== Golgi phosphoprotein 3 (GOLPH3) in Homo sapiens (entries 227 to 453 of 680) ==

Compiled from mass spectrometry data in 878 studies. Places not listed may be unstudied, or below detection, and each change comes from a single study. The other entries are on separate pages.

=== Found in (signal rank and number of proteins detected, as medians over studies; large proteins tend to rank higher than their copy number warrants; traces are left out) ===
OE33 cells — no. 2000 of 4600 (2 studies, 1500 to 2500)
KM12L4a cells — no. 2300 of 5600 (1 study)
LNCaP AI cells — no. 2500 of 6700 (1 study)
mobilized peripheral blood CD34+ cells — no. 2700 of 8300 (1 study)
pancreatic neuroendocrine neoplasm — no. 2500 of 7000 (1 study)
MKN45 cells — no. 1500 of 2400 (1 study)
iPSC-derived midbrain dopaminergic neurons — no. 2500 of 6800 (2 studies, 2300 to 2600)
BxPC-3 cells — no. 1700 of 3400 (2 studies, 1700 to 1800)
epidermis of skin equivalent — no. 1800 of 3700 (1 study)
microglia — no. 2600 of 7200 (1 study)
RS4;11 cells — no. 2300 of 5800 (1 study)
A549 cells (Homo sapiens with Influenza A virus) — no. 2500 of 7100 (4 studies, 2300 to 4500)
renal proximal tubular epithelial cells — no. 2600 of 7500 (1 study)
T-REx-293 cells — no. 2600 of 7100 (2 studies, 2100 to 3000)
SK-N-SH cells (Homo sapiens with Severe acute respiratory syndrome coronavirus 2) — no. 2100 of 4600 (1 study)
Huh-7 Lunet cells — no. 1600 of 2700 (1 study)
U937 cells — no. 2200 of 5400 (6 studies, 1400 to 3100)
lymphoma cell lines — no. 2900 of 9100 (1 study)
synovial fibroblasts — no. 2400 of 6000 (1 study)
HPAC cells — no. 2000 of 4100 (2 studies, 1100 to 2800)
SET-2 cells — no. 2400 of 5900 (1 study)
pericytes (Homo sapiens with Severe acute respiratory syndrome coronavirus 2) — no. 2500 of 6500 (1 study)
platelets — no. 1800 of 3500 (4 studies, 1500 to 2500)
hematopoietic stem cells — no. 1800 of 3500 (1 study)
hippocampus — no. 2300 of 5300 (1 study)
podocytes — no. 1600 of 2700 (2 studies, 1500 to 1700)
SUM159PT cells — no. 2300 of 5600 (5 studies, 1700 to 3800)
placenta barrier model — no. 2600 of 7000 (1 study)
SNU-387 cells — no. 2500 of 6300 (2 studies, 2100 to 2800)
SU.86.86 cells — no. 2800 of 7900 (1 study)
pericytes — no. 2500 of 6500 (1 study)
leukemic stem/progenitor cells — no. 2800 of 7800 (1 study)
testis — no. 2400 of 5700 (1 study)
iPSC-derived neuronal cells — no. 2700 of 7600 (1 study)
embryonic stem cells — no. 2700 of 7200 (5 studies, 1600 to 3700)
LNCaP cells — no. 2500 of 6300 (5 studies, 440 to 2600)
Kasumi-1 cells — no. 2100 of 4500 (3 studies, 800 to 2400)
dermal microvascular endothelial cells — no. 2600 of 6700 (2 studies, 2000 to 3100)
Huh7 cells — no. 2700 of 7200 (11 studies, middle half 1800 to 3500)
ME-1 cells — no. 2400 of 5800 (1 study)
22Rv1 cells — no. 2400 of 5900 (4 studies, 660 to 3100)
HPAF-II cells — no. 2200 of 4900 (1 study)
monocyte-derived macrophages — no. 2400 of 5700 (5 studies, 2000 to 2700)
peripheral blood mononuclear cells — no. 2500 of 6100 (4 studies, 2300 to 3100)
thyroid — no. 1500 of 2200 (1 study)
lymphoblastoid cells — no. 1900 of 3600 (2 studies, 1400 to 2400)
Ramos cells — no. 2400 of 5500 (4 studies, 1800 to 2900)
HPNE cells — no. 2300 of 4900 (1 study)
NCI-H1650 cells — no. 1900 of 3300 (1 study)
fibroblasts — no. 2400 of 5700 (6 studies, 1100 to 3100)
breast cell lines — no. 1600 of 2300 (1 study)
liver metastasis — no. 2700 of 7000 (1 study)
BEAS-2B cells — no. 2300 of 5100 (2 studies, 1800 to 2900)
BeWo b30 cells — no. 2000 of 4000 (1 study)
nasal epithelium ALI culture (Homo sapiens with Severe acute respiratory syndrome coronavirus 2) — no. 2100 of 4300 (1 study)
naive pluripotent stem cells — no. 2100 of 4300 (1 study)
SW480 cells — no. 2800 of 7400 (6 studies, 2100 to 3400)
HaCaT cells (Homo sapiens with Human alphaherpesvirus 1) — no. 2500 of 5800 (1 study)
low-grade serous ovarian carcinoma cell lines — no. 2400 of 5500 (1 study)
CD34+ bone marrow cells — no. 2100 of 4100 (1 study)
MEL202 R625G-DEG cells — no. 2900 of 7900 (1 study)
U-87 MG cells — no. 2900 of 7900 (2 studies, 1600 to 4100)
CD34+ hematopoietic stem/progenitor cells — no. 2700 of 7000 (1 study)
1321N1 cells — no. 3400 of 11000 (1 study)
Calu-3 cells — no. 2800 of 7400 (2 studies, 2200 to 3400)
MCF7-TR cells — no. 1800 of 3100 (1 study)
nasal epithelium ALI culture — no. 2100 of 4300 (1 study)
RPMI-8226 cells — no. 2600 of 6200 (2 studies, 2500 to 2600)
A549 cells — no. 2600 of 6500 (21 studies, middle half 2300 to 3100)
fibroblasts (Homo sapiens with human cytomegalovirus) — no. 2700 of 6600 (1 study)
monocyte-derived mature dendritic cells (Homo sapiens with Human alphaherpesvirus 2) — no. 2100 of 3900 (1 study)
HMy2.C1R cells — no. 2900 of 7700 (1 study)
OCI-Ly1 cells — no. 2900 of 7900 (1 study)
WPMY-1 cells — no. 1800 of 3100 (1 study)
iPSC-derived cardiomyocytes — no. 2600 of 6400 (4 studies, 2200 to 3000)
MOLT-4 cells — no. 2500 of 5600 (2 studies, 1600 to 3300)
activated CD4+ T cells — no. 1900 of 3400 (1 study)
liver sinusoidal endothelial cells — no. 2700 of 6800 (1 study)
pancreatic stellate cells — no. 2200 of 4200 (1 study)
PC-3 cells — no. 2700 of 6400 (9 studies, middle half 1900 to 3300)
SK-MEL-28 cells — no. 3500 of 11000 (1 study)
SD-1 cells — no. 2500 of 5700 (1 study)
K029A cells — no. 2700 of 6600 (1 study)
Ishikawa cells — no. 2500 of 5400 (2 studies, 2400 to 2500)
H1792 cells — no. 1800 of 2900 (1 study)
NUGC-4 cells — no. 1600 of 2300 (1 study)
hepatocyte spheroids — no. 1900 of 3100 (2 studies, 1600 to 2200)
IMR-90 cells — no. 2900 of 7500 (1 study)
colorectal tumor — no. 2600 of 6100 (3 studies, 1600 to 2700)
ileum — no. 2000 of 3500 (1 study)
MDA-MB-231 cells — no. 2400 of 5100 (25 studies, middle half 2100 to 2600)
Panc-1 cells — no. 2800 of 6600 (5 studies, 2200 to 2900)
NB1 cells — no. 3100 of 8300 (2 studies, 2300 to 3900)
BJ fibroblasts — no. 1700 of 2500 (1 study)
HGEK-16 gingival keratinocytes — no. 1900 of 3100 (1 study)
CD3+ T cells — no. 1900 of 3100 (1 study)
colon — no. 2300 of 4600 (4 studies, 2000 to 3000)
RPE1 cells — no. 2300 of 4600 (3 studies, 1900 to 3100)
hESC-derived organoids — no. 2900 of 7200 (1 study)
HEL cells — no. 2600 of 5500 (1 study)
Panc 10.05 cells — no. 2600 of 5500 (1 study)
KYSE-270 cells — no. 3200 of 8300 (1 study)
CA1 region of hippocampus — no. 2500 of 5300 (1 study)
BLM cells — no. 3000 of 7700 (1 study)
MCF10A cells — no. 3000 of 7200 (5 studies, 2600 to 4500)
T-ALL cells — no. 3000 of 7500 (1 study)
KBM-7 cells — no. 3000 of 7500 (1 study)
GAMG cells — no. 2900 of 7000 (2 studies, 2500 to 3300)
tonsil — no. 2500 of 5000 (1 study)
proximal tubular epithelial cells — no. 2800 of 6400 (1 study)
OVCAR-3 cells — no. 3300 of 8700 (2 studies, 1900 to 4700)
Huh1 cells — no. 2700 of 5900 (2 studies, 2500 to 2800)
keratinocytes — no. 2300 of 4300 (3 studies, 2200 to 2300)
iPSC-derived neural cells — no. 3200 of 8300 (1 study)
D283 Med cells — no. 3400 of 9600 (1 study)
HGEK-16 gingival keratinocytes (Homo sapiens with Aggregatibacter aphrophilus with Aggregatibacter actinomycetemcomitans) — no. 2000 of 3300 (1 study)
conventional CD4+ T cells — no. 1900 of 3000 (1 study)
ovarian tumor — no. 3000 of 7300 (3 studies, 2500 to 3300)
exocrine pancreas — no. 2700 of 5800 (2 studies, 2000 to 3400)
SaOS-2 cells — no. 2600 of 5400 (2 studies, 1100 to 4100)
QH cells — no. 2100 of 3500 (1 study)
A1847 cells — no. 2300 of 4400 (1 study)
low-density neutrophils — no. 2000 of 3200 (1 study)
hTERT RPE-1 cells — no. 3000 of 7100 (3 studies, 2100 to 3000)
Huh7 cells (Homo sapiens with MERS coronavirus) — no. 2900 of 6900 (1 study)
MKL-1 cells (Homo sapiens with Merkel cell polyomavirus) — no. 2200 of 3900 (1 study)
SK-N-BE(2)-C cells — no. 2400 of 4700 (1 study)
colorectal adenoma — no. 2600 of 5200 (2 studies, 2500 to 2600)
mesenchymal stem cells — no. 3000 of 6900 (2 studies, 2800 to 3200)
glioblastoma cells — no. 3000 of 7200 (3 studies, 2500 to 3900)
regulatory T cells — no. 2000 of 3100 (1 study)
HCT-15 cells — no. 2700 of 5900 (2 studies, 2000 to 3500)
chronic lymphocytic leukemia cells — no. 2300 of 4000 (2 studies, 2200 to 2300)
LS180 cells — no. 3700 of 11000 (1 study)
iPSC-derived midbrain progenitor cells — no. 2900 of 6700 (1 study)
monocytes (Homo sapiens with Zika virus) — no. 1900 of 2800 (1 study)
HEK293T cells — no. 2900 of 6400 (25 studies, middle half 2400 to 3700)
DLD-1 cells — no. 2500 of 4600 (7 studies, 2100 to 3200)
hepatocytes — no. 2300 of 3900 (4 studies, 1400 to 3000)
colon cancer cells — no. 2800 of 6100 (1 study)
KARPAS-45 cells — no. 2100 of 3400 (1 study)
A549 cells (Homo sapiens with Simian adenovirus Y25 with Severe acute respiratory syndrome coronavirus 2) — no. 2900 of 6400 (1 study)
differentiated neural progenitor cells — no. 2800 of 5900 (1 study)
iPSC-derived neurons — no. 3000 of 6800 (6 studies, 1200 to 4200)
mesangial cells — no. 3000 of 6800 (1 study)
iPSC-derived myoblasts — no. 2700 of 5700 (1 study)
monocytes — no. 1900 of 2800 (1 study)
DKFZ-BT66 cells — no. 2800 of 5700 (1 study)
THP-1 macrophages (Homo sapiens with Vaccinia virus) — no. 3100 of 7200 (1 study)
kidney — no. 2900 of 6400 (1 study)
skeletal muscle myotubes — no. 2100 of 3400 (2 studies, 2000 to 2300)
pancreatic islets — no. 2800 of 5800 (2 studies, 2400 to 3200)
iPSC-derived dopaminergic neurons — no. 3400 of 8800 (1 study)
bone marrow stromal stem cells — no. 2200 of 3700 (1 study)
HCT116 cells — no. 2800 of 6000 (23 studies, middle half 2200 to 3300)
ARPE-19 cells — no. 3300 of 8300 (1 study)
mature monocyte-derived dendritic cells (Homo sapiens with human herpesvirus 1) — no. 2300 of 3800 (1 study)
esophagus — no. 2800 of 6000 (1 study)
patient-derived glioblastoma cells — no. 2400 of 4100 (1 study)
tumor-associated macrophages — no. 2500 of 4700 (2 studies, 1200 to 3800)
Jurkat cells — no. 3100 of 6800 (11 studies, middle half 2400 to 4000)
T cells — no. 2300 of 4000 (5 studies, 1600 to 3000)
SW1990 cells — no. 3100 of 7000 (1 study)
epithelial cells — no. 2000 of 2900 (1 study)
coronary artery smooth muscle cells — no. 2300 of 3800 (1 study)
HSC-6 cells — no. 2100 of 3200 (1 study)
Caco-2 cells — no. 2500 of 4500 (5 studies, 1300 to 2700)
iPSC-derived retinal pigment epithelium — no. 3200 of 7600 (1 study)
bronchial epithelial cells — no. 2500 of 4600 (2 studies, 1300 to 3700)
MEG-01 cells — no. 3200 of 7300 (2 studies, 2700 to 3700)
VL-17A cells — no. 2900 of 6100 (1 study)
A375 cells — no. 2900 of 6100 (11 studies, middle half 2600 to 3400)
AC16 cells (Homo sapiens with Severe acute respiratory syndrome coronavirus 2) — no. 2500 of 4400 (1 study)
aortic smooth muscle cells — no. 2700 of 5300 (1 study)
AML cells — no. 2900 of 6000 (3 studies, 1400 to 3100)
monocyte-derived mature dendritic cells — no. 2400 of 3900 (1 study)
mature monocyte-derived dendritic cells — no. 2300 of 3800 (1 study)
HMEC-1 cells — no. 2200 of 3300 (1 study)
NCI-H2030 cells — no. 2800 of 5600 (2 studies, 2800 to 2900)
DU145 cells — no. 3000 of 6200 (2 studies, 2100 to 3800)
SH-SY5Y cells — no. 3300 of 7500 (12 studies, middle half 2900 to 3800)
ovarian carcinoma — no. 2500 of 4400 (1 study)
blastocyst — no. 2900 of 5800 (1 study)
UM-UC-3 cells — no. 2400 of 4100 (2 studies, 1800 to 3100)
HepAD38 cells — no. 2500 of 4400 (1 study)
coronary artery endothelial cells — no. 2600 of 4800 (2 studies, 2400 to 2800)
A549-ACE2 cells (Homo sapiens with Severe acute respiratory syndrome-related coronavirus) — no. 2900 of 5700 (1 study)
pancreas — no. 3000 of 6300 (2 studies, 2400 to 3600)
aortic endothelial cells — no. 3000 of 6100 (2 studies, 2100 to 3800)
A2780 cells — no. 3000 of 6100 (4 studies, 1300 to 4000)
retina — no. 2400 of 4100 (2 studies, 1400 to 3500)
BJ-5ta cells — no. 3100 of 6400 (1 study)
SK-OV-3 cells — no. 2500 of 4400 (2 studies, 2000 to 3000)
MRC-5 cells — no. 2600 of 4700 (2 studies, 1600 to 3700)
nasal mucosa — no. 2400 of 4000 (1 study)
kidney cortex — no. 2600 of 4600 (2 studies, 2100 to 3200)
MIA PaCa-2 cells — no. 3000 of 6100 (7 studies, 2700 to 4000)
colon mucosa — no. 2500 of 4200 (3 studies, 2200 to 2500)
HFFF2 cells — no. 3200 of 6700 (1 study)
OKF6/TERT1 cells — no. 2500 of 4100 (1 study)
pancreatic cancer cells — no. 3200 of 7000 (2 studies, 2700 to 3800)
endothelial cells — no. 2600 of 4300 (1 study)
JSQ-3 cells — no. 2200 of 3300 (1 study)
A673 cells — no. 3000 of 5900 (2 studies)
HaCaT cells — no. 3600 of 8400 (3 studies, 2600 to 3700)
lentoid bodies — no. 3600 of 8700 (1 study)
oral squamous cell carcinoma — no. 2600 of 4600 (1 study)
Huh7 cells (Homo sapiens with Severe acute respiratory syndrome coronavirus 2) — no. 3000 of 5900 (2 studies, 2100 to 3900)
right atrium — no. 2900 of 5300 (1 study)
pelvis bone marrow — no. 2900 of 5500 (1 study)
cortical organoids — no. 2300 of 3400 (1 study)
astrocytes (Homo sapiens with Human immunodeficiency virus 1 with Severe acute respiratory syndrome coronavirus 2) — no. 2900 of 5600 (1 study)
valve interstitial cells — no. 3400 of 7600 (1 study)
hepatic stellate cells — no. 3200 of 6400 (1 study)
PSN1 cells — no. 3700 of 8900 (1 study)
diffuse intrinsic pontine glioma cells — no. 2500 of 4100 (1 study)
dental pulp stem cells — no. 2600 of 4400 (1 study)
rectal cancer — no. 2500 of 4000 (1 study)
primary hepatocytes — no. 2900 of 5400 (2 studies, 2600 to 3200)
liver — no. 2800 of 4900 (14 studies, middle half 2600 to 2900)
HEK293 Flp-In cells — no. 3700 of 8400 (1 study)
HT-1080 cells — no. 2800 of 5000 (5 studies, 2000 to 3800)
left atrium — no. 2900 of 5300 (1 study)
prostate cancer cells — no. 3700 of 8400 (2 studies, 2800 to 4500)
monocyte-derived mature dendritic cells (Homo sapiens with Human alphaherpesvirus 1) — no. 2500 of 3900 (1 study)
astrocytes (Homo sapiens with Severe acute respiratory syndrome coronavirus 2) — no. 3000 of 5600 (1 study)
myoblasts — no. 2300 of 3400 (1 study)